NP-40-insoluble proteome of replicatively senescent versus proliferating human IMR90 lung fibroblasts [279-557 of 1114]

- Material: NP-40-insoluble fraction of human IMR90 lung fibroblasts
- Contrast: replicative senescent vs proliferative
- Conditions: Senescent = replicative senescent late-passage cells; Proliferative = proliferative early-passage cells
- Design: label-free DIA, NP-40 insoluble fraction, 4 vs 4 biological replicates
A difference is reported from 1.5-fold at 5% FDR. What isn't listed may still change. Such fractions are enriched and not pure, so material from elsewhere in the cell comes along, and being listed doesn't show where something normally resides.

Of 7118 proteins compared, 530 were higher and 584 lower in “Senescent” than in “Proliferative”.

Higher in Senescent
IVD (Isovaleryl-CoA dehydrogenase, mitochondrial): 2×, 4/4 agree; RRM2B (Ribonucleoside-diphosphate reductase subunit M2 B): 2×, 4/4 agree; RDH10 (Retinol dehydrogenase 10): 2×, 4/4 agree; ACADVL (Very long-chain specific acyl-CoA dehydrogenase, mitochondrial): 2×, 4/4 agree; NDUFA5 (NADH dehydrogenase [ubiquinone] 1 alpha subcomplex subunit 5): 2×, 4/4 agree; ABCG2 (Broad substrate specificity ATP-binding cassette transporter ABCG2): 2×, 4/4 agree; LAMTOR4 (Ragulator complex protein LAMTOR4): 2×, 4/4 agree; LAMC1 (Laminin subunit gamma-1): 2×, 4/4 agree; UBE2H (Ubiquitin-conjugating enzyme E2 H): 2×, 4/4 agree; PKP1 (Plakophilin-1): 2×, 3/3 agree; NDUFB6 (NADH dehydrogenase [ubiquinone] 1 beta subcomplex subunit 6): 2×, 4/4 agree; TFPI (Tissue factor pathway inhibitor): 2×, 4/4 agree; ACOT9 (Acyl-coenzyme A thioesterase 9, mitochondrial): 2×, 4/4 agree; DNASE1L1 (Deoxyribonuclease-1-like 1): 2×, 4/4 agree; ABCA1 (P-type phospholipid transporter): 2×, 4/4 agree; PYROXD2 (Pyridine nucleotide-disulfide oxidoreductase domain-containing protein 2): 2×, 4/4 agree; NDUFB4 (NADH dehydrogenase [ubiquinone] 1 beta subcomplex subunit 4): 2×, 4/4 agree; R3HDM4 (R3H domain-containing protein 4): 2×, 2/2 agree; DPP4 (Dipeptidyl peptidase 4): 2×, 4/4 agree; HEXA (Beta-hexosaminidase subunit alpha): 2×, 4/4 agree; ASS1 (Argininosuccinate synthase): 2×, 4/4 agree; CDKN1A (Cyclin-dependent kinase inhibitor 1): 2×, 4/4 agree; TMT1A (Thiol S-methyltransferase TMT1A): 2×, 4/4 agree; CMBL (Carboxymethylenebutenolidase homolog): 2×, 4/4 agree; FBXL8 (F-box/LRR-repeat protein 8): 2×, 4/4 agree; SRPX (Sushi repeat-containing protein SRPX): 2×, 4/4 agree; GLRX5 (Glutaredoxin-related protein 5, mitochondrial): 2×, 4/4 agree; LAMTOR2 (Ragulator complex protein LAMTOR2): 2×, 4/4 agree.
PAG1 (Phosphoprotein associated with glycosphingolipid-enriched microdomains 1): 2×, 4/4 agree; MGST3 (Glutathione S-transferase 3, mitochondrial): 2×, 4/4 agree; ETFDH (Electron transfer flavoprotein-ubiquinone oxidoreductase, mitochondrial): 2×, 4/4 agree; COL6A1 (Collagen alpha-1(VI) chain): 2×, 4/4 agree; HADH (Hydroxyacyl-coenzyme A dehydrogenase, mitochondrial): 2×, 4/4 agree; ALDH6A1 (Methylmalonate-semialdehyde/malonate-semialdehyde dehydrogenase [acylating], mitochondrial): 1.9×, 4/4 agree; HSDL2 (Hydroxysteroid dehydrogenase-like protein 2): 1.9×, 4/4 agree; DUSP3 (Dual specificity protein phosphatase 3): 1.9×, 4/4 agree; TMTC1 (Protein O-mannosyl-transferase TMTC1): 1.9×, 4/4 agree; OAT (Ornithine aminotransferase, mitochondrial): 1.9×, 4/4 agree; MIA2 (Melanoma inhibitory activity protein 2): 1.9×, 4/4 agree; GALNT5 (Polypeptide N-acetylgalactosaminyltransferase 5): 1.9×, 4/4 agree; SMDT1 (Essential MCU regulator, mitochondrial): 1.9×, 4/4 agree; NDUFS5 (NADH dehydrogenase [ubiquinone] iron-sulfur protein 5): 1.9×, 4/4 agree; PDCD4 (Programmed cell death protein 4): 1.9×, 4/4 agree; TPI1 (Triosephosphate isomerase): 1.9×, 4/4 agree; NDUFB8 (NADH dehydrogenase [ubiquinone] 1 beta subcomplex subunit 8, mitochondrial): 1.9×, 4/4 agree; VAT1 (Synaptic vesicle membrane protein VAT-1 homolog): 1.9×, 4/4 agree; SAMD9L (Sterile alpha motif domain-containing protein 9-like): 1.9×, 4/4 agree; MDH2 (Malate dehydrogenase, mitochondrial): 1.9×, 4/4 agree; MAPK3 (Mitogen-activated protein kinase 3): 1.9×, 4/4 agree; NDUFB7 (NADH dehydrogenase [ubiquinone] 1 beta subcomplex subunit 7): 1.9×, 4/4 agree; MRPS33 (Small ribosomal subunit protein mS33): 1.9×, 4/4 agree; IGFBP7 (Insulin-like growth factor-binding protein 7): 1.9×, 4/4 agree; GPX3 (Glutathione peroxidase 3): 1.9×, 4/4 agree; MICOS13 (MICOS complex subunit MIC13): 1.9×, 4/4 agree; CLU (Clusterin): 1.9×, 4/4 agree; HINT3 (Adenosine 5'-monophosphoramidase HINT3): 1.9×, 4/4 agree.
HTRA1 (Serine protease HTRA1): 1.9×, 4/4 agree; COL6A2 (Collagen alpha-2(VI) chain): 1.9×, 4/4 agree; TRIM22 (E3 ubiquitin-protein ligase TRIM22): 1.9×, 4/4 agree; GRK5 (G protein-coupled receptor kinase 5): 1.9×, 4/4 agree; ABHD14B (Putative protein-lysine deacylase ABHD14B): 1.9×, 4/4 agree; CHCHD6 (MICOS complex subunit MIC25): 1.9×, 4/4 agree; LIPA (Lysosomal acid lipase/cholesteryl ester hydrolase): 1.9×, 4/4 agree; LGALS3 (Galectin-3): 1.9×, 4/4 agree; CYFIP2 (Cytoplasmic FMR1-interacting protein 2): 1.9×, 4/4 agree; ARL15 (ADP-ribosylation factor-like protein 15): 1.9×, 4/4 agree; POSTN (Periostin): 1.9×, 4/4 agree; SERPINB2 (Plasminogen activator inhibitor 2): 1.9×, 4/4 agree; ARHGAP6 (Rho GTPase-activating protein 6): 1.9×, 4/4 agree; SLC67A1 (Solute carrier family 67 member A1): 1.9×, 4/4 agree; OGDH (2-oxoglutarate dehydrogenase complex component E1): 1.9×, 4/4 agree; PLPP1 (Phospholipid phosphatase 1): 1.8×, 4/4 agree; MRPL43 (Large ribosomal subunit protein mL43): 1.8×, 4/4 agree; SEC61B (Protein transport protein Sec61 subunit beta): 1.8×, 4/4 agree; HMGA1 (High mobility group protein HMG-I/HMG-Y): 1.8×, 4/4 agree; NSDHL (Sterol-4-alpha-carboxylate 3-dehydrogenase, decarboxylating): 1.8×, 4/4 agree; MRPL50 (Large ribosomal subunit protein mL50): 1.8×, 4/4 agree; MGST1 (Microsomal glutathione S-transferase 1): 1.8×, 4/4 agree; EEF1A2 (Eukaryotic translation elongation factor 1 alpha 2): 1.8×, 4/4 agree; GRIPAP1 (GRIP1-associated protein 1): 1.8×, 4/4 agree; GCDH (Glutaryl-CoA dehydrogenase, mitochondrial): 1.8×, 4/4 agree; ACAD11 (Acyl-CoA dehydrogenase family member 11): 1.8×, 4/4 agree; ALDH1L2 (Mitochondrial 10-formyltetrahydrofolate dehydrogenase): 1.8×, 4/4 agree; SLC25A20 (Mitochondrial carnitine/acylcarnitine carrier protein): 1.8×, 4/4 agree.
NDUFB11 (NADH dehydrogenase [ubiquinone] 1 beta subcomplex subunit 11, mitochondrial): 1.8×, 4/4 agree; SGCD (Delta-sarcoglycan): 1.8×, 4/4 agree; MINPP1 (Multiple inositol polyphosphate phosphatase 1): 1.8×, 4/4 agree; NDUFC2 (NADH dehydrogenase [ubiquinone] 1 subunit C2): 1.8×, 4/4 agree; LACTB (Serine beta-lactamase-like protein LACTB, mitochondrial): 1.8×, 4/4 agree; NES (Nestin): 1.8×, 4/4 agree; PMM1 (Phosphomannomutase 1): 1.8×, 4/4 agree; FDXR (NADPH:adrenodoxin oxidoreductase, mitochondrial): 1.8×, 4/4 agree; DECR2 (Peroxisomal 2,4-dienoyl-CoA reductase [(3E)-enoyl-CoA-producing]): 1.8×, 4/4 agree; RGMB (Repulsive guidance molecule B): 1.8×, 4/4 agree; HMGCL (Hydroxymethylglutaryl-CoA lyase, mitochondrial): 1.8×, 4/4 agree; MTARC2 (Mitochondrial amidoxime reducing component 2): 1.8×, 4/4 agree; DCN (Decorin): 1.8×, 4/4 agree; UFC1 (Ubiquitin-fold modifier-conjugating enzyme 1): 1.8×, 4/4 agree; ETFB (Electron transfer flavoprotein subunit beta): 1.8×, 4/4 agree; CYB5D2 (Neuferricin): 1.8×, 4/4 agree; SNTB1 (Beta-1-syntrophin): 1.8×, 4/4 agree; SPR (Sepiapterin reductase): 1.8×, 4/4 agree; GLB1 (Beta-galactosidase): 1.8×, 4/4 agree; WASHC3 (WASH complex subunit 3): 1.8×, 4/4 agree; FGD3 (FYVE, RhoGEF and PH domain-containing protein 3): 1.8×, 3/3 agree; PSD3 (PH and SEC7 domain-containing protein 3): 1.8×, 4/4 agree; LAMTOR1 (Ragulator complex protein LAMTOR1): 1.8×, 4/4 agree; PSAP (Prosaposin): 1.8×, 4/4 agree; CRABP2 (Cellular retinoic acid-binding protein 2): 1.8×, 4/4 agree; CRYZ (Quinone oxidoreductase): 1.8×, 4/4 agree; PCMTD1 (Protein-L-isoaspartate O-methyltransferase domain-containing protein 1): 1.8×, 4/4 agree; OSBPL3 (Oxysterol-binding protein-related protein 3): 1.8×, 4/4 agree.
LRRC17 (Leucine-rich repeat-containing protein 17): 1.8×, 4/4 agree; PIGB (GPI alpha-1,2-mannosyltransferase 3): 1.8×, 4/4 agree; ERMP1 (Endoplasmic reticulum metallopeptidase 1): 1.8×, 4/4 agree; CTSB (Cathepsin B): 1.8×, 4/4 agree; CRYBG1 (Beta/gamma crystallin domain-containing protein 1): 1.8×, 4/4 agree; MAPK14 (Mitogen-activated protein kinase 14): 1.8×, 4/4 agree; GXYLT2 (Glucoside xylosyltransferase 2): 1.8×, 4/4 agree; RILPL1 (RILP-like protein 1): 1.8×, 4/4 agree; PRDX3 (Thioredoxin-dependent peroxide reductase, mitochondrial): 1.8×, 4/4 agree; RCN1 (Reticulocalbin-1): 1.8×, 4/4 agree; FBN2 (Fibrillin-2): 1.8×, 4/4 agree; PGM5 (Phosphoglucomutase-like protein 5): 1.8×, 4/4 agree; FAS (Tumor necrosis factor receptor superfamily member 6): 1.8×, 4/4 agree; GPI (Glucose-6-phosphate isomerase): 1.8×, 4/4 agree; SUMF2 (Inactive C-alpha-formylglycine-generating enzyme 2): 1.8×, 4/4 agree; COPZ2 (Coatomer subunit zeta-2): 1.8×, 4/4 agree; RCN3 (Reticulocalbin-3): 1.8×, 4/4 agree; PLCB4 (1-phosphatidylinositol 4,5-bisphosphate phosphodiesterase beta-4): 1.8×, 4/4 agree; GSTK1 (Glutathione S-transferase kappa 1): 1.8×, 4/4 agree; TMEM53 (Transmembrane protein 53): 1.8×, 4/4 agree; CYP27A1 (Sterol 26-hydroxylase, mitochondrial): 1.8×, 4/4 agree; DLD (Dihydrolipoyl dehydrogenase, mitochondrial): 1.8×, 4/4 agree; P4HA2 (Prolyl 4-hydroxylase subunit alpha-2): 1.8×, 4/4 agree; TIGAR (Fructose-2,6-bisphosphatase TIGAR): 1.8×, 4/4 agree; ABHD10 (Palmitoyl-protein thioesterase ABHD10, mitochondrial): 1.8×, 4/4 agree; PON2 (Paraoxonase): 1.7×, 4/4 agree; TIMP2 (Metalloproteinase inhibitor 2): 1.7×, 4/4 agree.

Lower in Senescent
CRYAB (Alpha-crystallin B chain): 2.3×, 4/4 agree; TOP2A (DNA topoisomerase 2-alpha): 2.3×, 4/4 agree; TLE3 (Transducin-like enhancer protein 3): 2.3×, 3/3 agree; SPAG5 (Sperm-associated antigen 5): 2.3×, 4/4 agree; WDR62 (WD repeat-containing protein 62): 2.3×, 4/4 agree; CDK1 (Cyclin-dependent kinase 1): 2.2×, 4/4 agree; KIF20B (Kinesin-like protein KIF20B): 2.2×, 4/4 agree; SP2 (Transcription factor Sp2): 2.2×, 4/4 agree; TK1 (Thymidine kinase, cytosolic): 2.2×, 4/4 agree; CHTF18 (Chromosome transmission fidelity protein 18 homolog): 2.2×, 4/4 agree; SOCS5 (Suppressor of cytokine signaling 5): 2.2×, 4/4 agree; RBL1 (Retinoblastoma-like protein 1): 2.2×, 4/4 agree; GTF2IRD1 (General transcription factor II-I repeat domain-containing protein 1): 2.2×, 3/3 agree; AXL (Tyrosine-protein kinase receptor UFO): 2.2×, 4/4 agree; FIGNL1 (Fidgetin-like protein 1): 2.2×, 3/3 agree; RIF1 (Telomere-associated protein RIF1): 2.2×, 4/4 agree; BEND3 (BEN domain-containing protein 3): 2.2×, 4/4 agree; NDC80 (Kinetochore protein NDC80 homolog): 2.2×, 4/4 agree; NCAPG (Condensin complex subunit 3): 2.2×, 4/4 agree.
HAS2 (Hyaluronan synthase 2): 2.2×, 4/4 agree; USP1 (Ubiquitin carboxyl-terminal hydrolase 1): 2.2×, 2/2 agree; RTTN (Rotatin): 2.2×, 4/4 agree; MEX3B (RNA-binding protein MEX3B): 2.2×, 4/4 agree; DLGAP5 (Disks large-associated protein 5): 2.2×, 4/4 agree; ZNF146 (Zinc finger protein OZF): 2.2×, 2/2 agree; ZNF185 (Zinc finger protein 185): 2.2×, 4/4 agree; CGAS (Cyclic GMP-AMP synthase): 2.2×, 2/2 agree; KIF18A (Kinesin-like protein KIF18A): 2.2×, 4/4 agree; SHCBP1 (SHC SH2 domain-binding protein 1): 2.2×, 4/4 agree; KIF14 (Kinesin-like protein KIF14): 2.2×, 4/4 agree; CCNB1 (G2/mitotic-specific cyclin-B1): 2.1×, 3/3 agree; NUF2 (Kinetochore protein Nuf2): 2.1×, 4/4 agree; MET (Hepatocyte growth factor receptor): 2.1×, 4/4 agree; SLC19A1 (Reduced folate transporter): 2.1×, 4/4 agree; ESPL1 (Separin): 2.1×, 3/3 agree; DTL (Denticleless protein homolog): 2.1×, 4/4 agree; PRC1 (Protein regulator of cytokinesis 1): 2.1×, 4/4 agree; COBLL1 (Cordon-bleu protein-like 1): 2.1×, 4/4 agree.
MAD2L2 (Mitotic spindle assembly checkpoint protein MAD2B): 2.1×, 4/4 agree; CCNB2 (G2/mitotic-specific cyclin-B2): 2.1×, 4/4 agree; MLLT10 (Protein AF-10): 2.1×, 2/2 agree; PSIP1 (PC4 and SFRS1-interacting protein): 2.1×, 4/4 agree; TMPO (Lamina-associated polypeptide 2, isoform alpha): 2.1×, 4/4 agree; SYNE2 (Nesprin-2): 2.1×, 4/4 agree; MMP1 (Interstitial collagenase): 2.1×, 3/3 agree; ASXL1 (Polycomb group protein ASXL1): 2.1×, 4/4 agree; CIP2A (Protein CIP2A): 2.1×, 4/4 agree; DSN1 (Kinetochore-associated protein DSN1 homolog): 2.1×, 3/3 agree; HOXA5 (Homeobox protein Hox-A5): 2.1×, 4/4 agree; LAPTM4B (Lysosomal-associated transmembrane protein 4B): 2.1×, 4/4 agree; SMC2 (Structural maintenance of chromosomes protein 2): 2.1×, 4/4 agree; H1-10 (Histone H1.10): 2.1×, 4/4 agree; PATZ1 (POZ-, AT hook-, and zinc finger-containing protein 1): 2.1×, 4/4 agree; HAUS4 (HAUS augmin-like complex subunit 4): 2.1×, 4/4 agree; PRR11 (Proline-rich protein 11): 2×, 3/3 agree; DDX19B (ATP-dependent RNA helicase DDX19B): 2×, 4/4 agree; RFC1 (Replication factor C subunit 1): 2×, 4/4 agree.
SDC1 (Syndecan-1): 2×, 4/4 agree; LIG1 (DNA ligase 1): 2×, 4/4 agree; IQGAP3 (Ras GTPase-activating-like protein IQGAP3): 2×, 4/4 agree; TAF1C (TATA box-binding protein-associated factor RNA polymerase I subunit C): 2×, 3/3 agree; NCAPH (Condensin complex subunit 2): 2×, 4/4 agree; ORC1 (Origin recognition complex subunit 1): 2×, 3/3 agree; MSH6 (DNA mismatch repair protein Msh6): 2×, 4/4 agree; KPNA2 (Importin subunit alpha-1): 2×, 4/4 agree; H1-4 (Histone H1.4): 2×, 4/4 agree; RFC3 (Replication factor C subunit 3): 2×, 4/4 agree; LRP5 (Low-density lipoprotein receptor-related protein 5): 2×, 4/4 agree; OAS3 (2'-5'-oligoadenylate synthase 3): 2×, 4/4 agree; LBR (Delta(14)-sterol reductase LBR): 2×, 4/4 agree; H1-5 (Histone H1.5): 2×, 4/4 agree; GABBR2 (Gamma-aminobutyric acid type B receptor subunit 2): 2×, 4/4 agree; POLD2 (DNA polymerase delta subunit 2): 2×, 4/4 agree; H1-3 (Histone H1.3): 2×, 4/4 agree; SPC25 (Kinetochore protein Spc25): 2×, 4/4 agree; TMEM200B (Transmembrane protein 200B): 2×, 2/2 agree.
UIMC1 (BRCA1-A complex subunit RAP80): 2×, 4/4 agree; GAS2L3 (GAS2-like protein 3): 2×, 4/4 agree; DSCC1 (Sister chromatid cohesion protein DCC1): 2×, 4/4 agree; CCN2 (CCN family member 2): 2×, 4/4 agree; SUV39H2 (Histone-lysine N-methyltransferase SUV39H2): 2×, 4/4 agree; PCGF6 (Polycomb group RING finger protein 6): 2×, 2/2 agree; CDH6 (Cadherin-6): 2×, 4/4 agree; SPIN1 (Spindlin-1): 2×, 4/4 agree; NAB2 (NGFI-A-binding protein 2): 2×, 4/4 agree; KIF15 (Kinesin-like protein KIF15): 2×, 4/4 agree; IVNS1ABP (Influenza virus NS1A-binding protein): 2×, 4/4 agree; CTTNBP2 (Cortactin-binding protein 2): 1.9×, 4/4 agree; SAAL1 (Protein SAAL1): 1.9×, 4/4 agree; HAT1 (Histone acetyltransferase type B catalytic subunit): 1.9×, 4/4 agree; LIN54 (Protein lin-54 homolog): 1.9×, 4/4 agree; THAP11 (THAP domain-containing protein 11): 1.9×, 4/4 agree; FOXP1 (Forkhead box protein P1): 1.9×, 4/4 agree; RNASEH2A (Ribonuclease H2 subunit A): 1.9×, 4/4 agree; PDGFRA (Platelet-derived growth factor receptor alpha): 1.9×, 4/4 agree.
ZNF292 (Zinc finger protein 292): 1.9×, 4/4 agree; HMGCS1 (Hydroxymethylglutaryl-CoA synthase, cytoplasmic): 1.9×, 4/4 agree; SUZ12 (Polycomb protein SUZ12): 1.9×, 4/4 agree; HMGCR (3-hydroxy-3-methylglutaryl-coenzyme A reductase): 1.9×, 4/4 agree; SKP2 (S-phase kinase-associated protein 2): 1.9×, 4/4 agree; POLD3 (DNA polymerase delta subunit 3): 1.9×, 4/4 agree; CHSY3 (Chondroitin sulfate synthase 3): 1.9×, 3/3 agree; FBXO46 (F-box only protein 46): 1.9×, 2/2 agree; RFC2 (Replication factor C subunit 2): 1.9×, 4/4 agree; PPP4R3B (Serine/threonine-protein phosphatase 4 regulatory subunit 3B): 1.9×, 4/4 agree; FZD7 (Frizzled-7): 1.9×, 4/4 agree; APCDD1L (Protein APCDD1-like): 1.9×, 4/4 agree; CBLL1 (E3 ubiquitin-protein ligase Hakai): 1.9×, 4/4 agree; MARCHF3 (E3 ubiquitin-protein ligase MARCHF3): 1.9×, 3/3 agree; ZDHHC12 (Palmitoyltransferase ZDHHC12): 1.9×, 2/2 agree; CMSS1 (Cms1 ribosomal small subunit homolog): 1.9×, 4/4 agree; CCDC8 (Coiled-coil domain containing 8): 1.9×, 4/4 agree; SYT11 (Synaptotagmin-11): 1.9×, 4/4 agree; PRDM8 (PR domain zinc finger protein 8): 1.9×, 4/4 agree.
ZNF827 (Zinc finger protein 827): 1.9×, 3/3 agree; SIRT1 (NAD-dependent protein deacetylase sirtuin-1): 1.9×, 4/4 agree; PBK (Lymphokine-activated killer T-cell-originated protein kinase): 1.9×, 4/4 agree; FAM111A (Serine protease FAM111A): 1.9×, 4/4 agree; ARRDC3 (Arrestin domain-containing protein 3): 1.9×, 4/4 agree; RFC5 (Replication factor C subunit 5): 1.9×, 4/4 agree; ANP32E (Acidic leucine-rich nuclear phosphoprotein 32 family member E): 1.9×, 4/4 agree; FRG1 (Protein FRG1): 1.9×, 4/4 agree; KNTC1 (Kinetochore-associated protein 1): 1.9×, 4/4 agree; MDC1 (Mediator of DNA damage checkpoint protein 1): 1.9×, 4/4 agree; DDX39A (ATP-dependent RNA helicase DDX39A): 1.9×, 4/4 agree; PHF10 (PHD finger protein 10): 1.9×, 4/4 agree; PHETA2 (Sesquipedalian-2): 1.8×, 4/4 agree; RECQL5 (ATP-dependent DNA helicase Q5): 1.8×, 4/4 agree; ASXL2 (Putative Polycomb group protein ASXL2): 1.8×, 4/4 agree; IFRD1 (Interferon-related developmental regulator 1): 1.8×, 4/4 agree; NR2F1 (COUP transcription factor 1): 1.8×, 4/4 agree; CCDC71 (Coiled-coil domain-containing protein 71): 1.8×, 3/3 agree; KDM2B (Lysine-specific demethylase 2B): 1.8×, 4/4 agree.
FAM83D (Protein FAM83D): 1.8×, 4/4 agree; QSER1 (Glutamine and serine-rich protein 1): 1.8×, 4/4 agree; LRWD1 (Leucine-rich repeat and WD repeat-containing protein 1): 1.8×, 4/4 agree; SPC24 (Kinetochore protein Spc24): 1.8×, 4/4 agree; TAF1B (TATA box-binding protein-associated factor RNA polymerase I subunit B): 1.8×, 4/4 agree; SCAF4 (SR-related and CTD-associated factor 4): 1.8×, 4/4 agree; SLC12A7 (Solute carrier family 12 member 7): 1.8×, 4/4 agree.